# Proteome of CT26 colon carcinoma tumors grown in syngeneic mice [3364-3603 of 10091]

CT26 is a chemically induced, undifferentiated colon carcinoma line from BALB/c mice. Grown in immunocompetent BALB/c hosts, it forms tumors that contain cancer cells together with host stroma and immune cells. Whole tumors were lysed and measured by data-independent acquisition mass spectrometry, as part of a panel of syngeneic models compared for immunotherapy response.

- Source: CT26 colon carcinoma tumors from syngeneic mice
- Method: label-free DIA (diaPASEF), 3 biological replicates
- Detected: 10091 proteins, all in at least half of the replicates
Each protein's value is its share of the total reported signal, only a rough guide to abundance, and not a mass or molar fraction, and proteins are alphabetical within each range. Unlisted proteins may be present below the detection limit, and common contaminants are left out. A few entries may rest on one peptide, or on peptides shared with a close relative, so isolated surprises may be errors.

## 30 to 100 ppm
Abcd1 (ATP-binding cassette sub-family D member 1); Abcd4 (Lysosomal cobalamin transporter ABCD4); Abraxas1 (BRCA1-A complex subunit Abraxas 1); Actr10 (Actin-related protein 10); Afdn (Afadin); Aig1 (Androgen-induced gene 1 protein); Akr1e2 (1,5-anhydro-D-fructose reductase); Aldh7a1 (Alpha-aminoadipic semialdehyde dehydrogenase); Alg3 (Dol-P-Man:Man(5)GlcNAc(2)-PP-Dol alpha-1,3-mannosyltransferase); Anapc5 (Anaphase-promoting complex subunit 5); Arln (Sarcoplasmic/endoplasmic reticulum calcium ATPase regulator ARLN); Armc8 (Armadillo repeat-containing protein 8); Asl (Argininosuccinate lyase); Atp6v1b1 (V-type proton ATPase subunit B, kidney isoform); Atp8b2 (Phospholipid-transporting ATPase ID); Atpaf2 (ATP synthase mitochondrial F1 complex assembly factor 2); Babam2 (BRISC and BRCA1-A complex member 2); Bcl7b (B-cell CLL/lymphoma 7 protein family member B); Brcc3 (Lys-63-specific deubiquitinase BRCC36); Btf3l4 (Transcription factor BTF3 homolog 4); C1qa (Complement C1q subcomponent subunit A); Camk4 (Calcium/calmodulin-dependent protein kinase type IV); Cbx1 (Chromobox protein homolog 1); Ccs (Copper chaperone for superoxide dismutase); Cda (Cytidine deaminase); Cdk5rap3 (CDK5 regulatory subunit-associated protein 3); Cers6 (Ceramide synthase 6).
Cfi (Complement factor I); Cldnd1 (Claudin domain-containing protein 1); Col18a1 (Collagen alpha-1(XVIII) chain); Crlf3 (Cytokine receptor-like factor 3); Ctbp2 (C-terminal-binding protein 2); Dctpp1 (dCTP pyrophosphatase 1); Dis3l2 (DIS3-like exonuclease 2); Dnajc24 (DnaJ homolog subfamily C member 24); Dph7 (Diphthine methyltransferase); Eif2ak4 (eIF-2-alpha kinase GCN2); Eif2b1 (Translation initiation factor eIF2B subunit alpha); Elmo1 (Engulfment and cell motility protein 1); Eml1 (Echinoderm microtubule-associated protein-like 1); Enoph1 (Enolase-phosphatase E1); Erc1 (ELKS/Rab6-interacting/CAST family member 1); Fadd (FAS-associated death domain protein); Fam91a1 (Protein FAM91A1); Fbxo22 (F-box only protein 22); Fcf1 (rRNA-processing protein FCF1 homolog); Fetub (Fetuin-B); Fntb (Protein farnesyltransferase subunit beta); Fto (Alpha-ketoglutarate-dependent dioxygenase FTO); Gemin5 (Gem-associated protein 5); Gipc1 (PDZ domain-containing protein GIPC1); Glipr2 (Golgi-associated plant pathogenesis-related protein 1); Gnpat (Dihydroxyacetone phosphate acyltransferase); Guf1 (Translation factor Guf1, mitochondrial).
Gzmb (Granzyme B(G,H)); H2-Eb1 (H-2 class II histocompatibility antigen, E-B beta chain); Hdac6 (Protein deacetylase HDAC6); Herc4 (Probable E3 ubiquitin-protein ligase HERC4); Hexa (Beta-hexosaminidase subunit alpha); Hibch (3-hydroxyisobutyryl-CoA hydrolase, mitochondrial); Hmox1 (Heme oxygenase 1); Hsd17b8 ((3R)-3-hydroxyacyl-CoA dehydrogenase); Ifi44l (Interferon-induced protein 44-like); Ipo9 (Importin-9); Kctd10 (BTB/POZ domain-containing adapter for CUL3-mediated RhoA degradation protein 3); Kif1c (Kinesin-like protein KIF1C); Klrg2 (Killer cell lectin-like receptor subfamily G member 2); Laptm4a (Lysosomal-associated transmembrane protein 4A); Lemd3 (Inner nuclear membrane protein Man1); Lrrc8a (Volume-regulated anion channel subunit LRRC8A); Ltbp1 (Latent-transforming growth factor beta-binding protein 1); Mad1l1 (Mitotic spindle assembly checkpoint protein MAD1); Maea (E3 ubiquitin-protein transferase MAEA); Maged1 (Melanoma-associated antigen D1); Map1lc3b (Microtubule-associated protein 1 light chain 3 beta); Map4k4 (Mitogen-activated protein kinase kinase kinase kinase 4); Med17 (Mediator of RNA polymerase II transcription subunit 17); Micu2 (Calcium uptake protein 2, mitochondrial); Mki67 (Proliferation marker protein Ki-67); Mrpl1 (Large ribosomal subunit protein uL1m); Mrpl44 (Large ribosomal subunit protein mL44).
Mrps30 (Large ribosomal subunit protein mL65); Mtatp6 (ATP synthase F(0) complex subunit a); Mtif2 (Translation initiation factor IF-2, mitochondrial); Mtmr6 (Phosphatidylinositol-3,5-bisphosphate 3-phosphatase MTMR6); Myo18a (Unconventional myosin-XVIIIa); Myo6 (Unconventional myosin-VI); Ncbp2 (Nuclear cap-binding protein subunit 2); Ndufaf4 (NADH dehydrogenase [ubiquinone] 1 alpha subcomplex assembly factor 4); Ndufaf7 (Protein arginine methyltransferase NDUFAF7, mitochondrial); Nfkb1 (Nuclear factor NF-kappa-B p105 subunit); Ngdn (Neuroguidin); Nisch (Nischarin); Nr3c1 (Glucocorticoid receptor); Nudcd3 (NudC domain-containing protein 3); Nudt16l1 (Tudor-interacting repair regulator protein); Osbpl9 (Oxysterol-binding protein-related protein 9); Pacs1 (Phosphofurin acidic cluster sorting protein 1); Pakap (PALM2-AKAP2 fusion protein); Pcm1 (Pericentriolar material 1 protein); Pdlim2 (PDZ and LIM domain protein 2); Phip (PH-interacting protein); Pin4 (Peptidyl-prolyl cis-trans isomerase NIMA-interacting 4); Pir (Pirin); Plcg1 (1-phosphatidylinositol 4,5-bisphosphate phosphodiesterase gamma-1); Pld2 (Phospholipase D2); Poldip3 (Polymerase delta-interacting protein 3); Pole (DNA polymerase epsilon catalytic subunit A).
Prkab1 (5'-AMP-activated protein kinase subunit beta-1); Prp4k (Serine/threonine-protein kinase PRP4 homolog); Prtn3 (Myeloblastin); Q8C3W1 (Uncharacterized protein C1orf198 homolog); Q91V76 (Ester hydrolase C11orf54 homolog); Qsox1 (Sulfhydryl oxidase 1); Rabac1 (Prenylated Rab acceptor protein 1); Rabep2 (Rab GTPase-binding effector protein 2); Rabif (Guanine nucleotide exchange factor MSS4); Rbbp5 (Retinoblastoma-binding protein 5); Rin1 (Ras and Rab interactor 1); RO60 (RNA-binding protein Ro60); Rraga (Ras-related GTP-binding protein A); Rrp1b (Ribosomal RNA processing protein 1 homolog B); Scrn1 (Secernin-1); Scyl2 (SCY1-like protein 2); Sec11c (Signal peptidase complex catalytic subunit SEC11C); Selenbp1 (Methanethiol oxidase); Selenow (Selenoprotein W); Serpina6 (Corticosteroid-binding globulin); Serping1 (Plasma protease C1 inhibitor); Sh3glb2 (Endophilin-B2); Sipa1 (Signal-induced proliferation-associated protein 1); Sirt2 (NAD-dependent protein deacetylase sirtuin-2); Slc28a2 (Sodium/nucleoside cotransporter 2); Slc30a9 (Proton-coupled zinc antiporter SLC30A9, mitochondrial); Smc5 (Structural maintenance of chromosomes protein 5).
Smc6 (Structural maintenance of chromosomes protein 6); Snx7 (Sorting nexin-7); Srgap2 (SLIT-ROBO Rho GTPase-activating protein 2); Stk38l (Serine/threonine-protein kinase 38-like); Stk4 (Serine/threonine-protein kinase 4); Sumo3 (Small ubiquitin-related modifier 3); Svil (Supervillin); Syf2 (Pre-mRNA-splicing factor SYF2); Taok3 (Serine/threonine-protein kinase TAO3); Tax1bp1 (Tax1-binding protein 1 homolog); Them6 (Protein THEM6); Timmdc1 (Complex I assembly factor TIMMDC1, mitochondrial); Tmem209 (Transmembrane protein 209); Tmem9b (Transmembrane protein 9B); Tnfrsf22 (Tumor necrosis factor receptor superfamily member 22); Tollip (Toll-interacting protein); Tor1b (Torsin-1B); Tpd52 (Tumor protein D52); Trappc1 (Trafficking protein particle complex subunit 1); Trip10 (Cdc42-interacting protein 4); Trmt6 (tRNA (adenine(58)-N(1))-methyltransferase non-catalytic subunit TRM6); Tubgcp2 (Gamma-tubulin complex component 2); Tubgcp3 (Gamma-tubulin complex component 3); Ube2e1 (Ubiquitin-conjugating enzyme E2 E1); Ube2g2 (Ubiquitin-conjugating enzyme E2 G2); Ube3c (Ubiquitin-protein ligase E3C); Ubfd1 (Ubiquitin domain-containing protein UBFD1).
Ublcp1 (Ubiquitin-like domain-containing CTD phosphatase 1); Uck1 (Uridine-cytidine kinase 1); Unc45a (Protein unc-45 homolog A); Unc93b1 (Protein unc-93 homolog B1); Urod (Uroporphyrinogen decarboxylase); Vps36 (Vacuolar protein-sorting-associated protein 36); Vps51 (Vacuolar protein sorting-associated protein 51 homolog); Washc1 (WASH complex subunit 1); Washc4 (WASH complex subunit 4); Xpnpep2 (Xaa-Pro aminopeptidase 2); Yif1b (Protein YIF1B).

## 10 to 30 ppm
Abca4 (Retinal-specific phospholipid-transporting ATPase ABCA4); Acot13 (Acyl-coenzyme A thioesterase 13); Atp7a (Copper-transporting ATPase 1); Bag5 (BAG family molecular chaperone regulator 5); Bpnt2 (Golgi-resident adenosine 3',5'-bisphosphate 3'-phosphatase); Casp7 (Caspase-7); Cd48 (CD48 antigen); Cdc42bpb (Serine/threonine-protein kinase MRCK beta); Cenpc (Centromere protein C); Cep55 (Centrosomal protein of 55 kDa); Cherp (Calcium homeostasis endoplasmic reticulum protein); Chtop (Chromatin target of PRMT1 protein); Cks1b (Cyclin-dependent kinases regulatory subunit 1); Cnot9 (CCR4-NOT transcription complex subunit 9); Col14a1 (Collagen alpha-1(XIV) chain); Cops7b (COP9 signalosome complex subunit 7b); Crtap (Cartilage-associated protein); Ctdp1 (RNA polymerase II subunit A C-terminal domain phosphatase); Cwf19l1 (CWF19-like protein 1); Dhx36 (ATP-dependent DNA/RNA helicase DHX36); Dpp7 (Dipeptidyl peptidase 2); Dpp9 (Dipeptidyl peptidase 9); Drap1 (Dr1-associated corepressor); Exoc2 (Exocyst complex component 2); Flad1 (FAD synthase); Gabarapl1 (Gamma-aminobutyric acid receptor-associated protein-like 1); Gatad2b (Transcriptional repressor p66-beta).
Golt1b (Vesicle transport protein GOT1B); Gss (Glutathione synthetase); Ift74 (Intraflagellar transport protein 74 homolog); Inhca (Inhibitor of carbonic anhydrase); Ints10 (Integrator complex subunit 10); Ints6 (Integrator complex subunit 6); Ipo11 (Importin-11); Jtb (Protein JTB); Lactb (Serine beta-lactamase-like protein LACTB, mitochondrial); Me3 (NADP-dependent malic enzyme, mitochondrial); Mpz (Myelin protein P0); Mrpl20 (Large ribosomal subunit protein bL20m); Mrpl3 (Large ribosomal subunit protein uL3m); Mtnd5 (NADH-ubiquinone oxidoreductase chain 5); Nck1 (SH2/SH3 adapter protein Nck1); Nelfa (Negative elongation factor A); Papola (Poly(A) polymerase alpha); Parp4 (Protein mono-ADP-ribosyltransferase PARP4); Pea15 (Astrocytic phosphoprotein PEA-15); Plcb1 (1-phosphatidylinositol 4,5-bisphosphate phosphodiesterase beta-1); Pld3 (5'-3' exonuclease PLD3); Ppil4 (Peptidyl-prolyl cis-trans isomerase-like 4); Ppp4r3a (Serine/threonine-protein phosphatase 4 regulatory subunit 3A); Ptma (Prothymosin alpha); Pxdn (Peroxidasin homolog); Qpctl (Glutaminyl-peptide cyclotransferase-like protein); Rabgap1 (Rab GTPase-activating protein 1).
Rnf20 (E3 ubiquitin-protein ligase BRE1A); Sema5a (Semaphorin-5A); Spryd7 (SPRY domain-containing protein 7); Srpk2 (SRSF protein kinase 2); Stx5 (Syntaxin-5); Tinagl1 (Tubulointerstitial nephritis antigen-like); Ube4a (Ubiquitin conjugation factor E4 A); Vps16 (Vacuolar protein sorting-associated protein 16 homolog); Wfs1 (Wolframin); Xpo4 (Exportin-4); Xrn1 (5'-3' exoribonuclease 1); Znf330 (Zinc finger protein 330); Zswim8 (Zinc finger SWIM domain-containing protein 8).